# RBSN, Rabenosyn, RAB effector in Sus scrofa [A0A287AVI7]

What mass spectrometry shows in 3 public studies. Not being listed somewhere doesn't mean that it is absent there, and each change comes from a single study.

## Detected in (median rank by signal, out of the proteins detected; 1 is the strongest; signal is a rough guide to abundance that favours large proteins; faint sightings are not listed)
* sperm | no. 1100 of 1800 (1 study)
* cerebral cortex | no. 2600 of 4600 (1 study)
* pancreatic ductal organoids | no. 4500 of 8300 (1 study)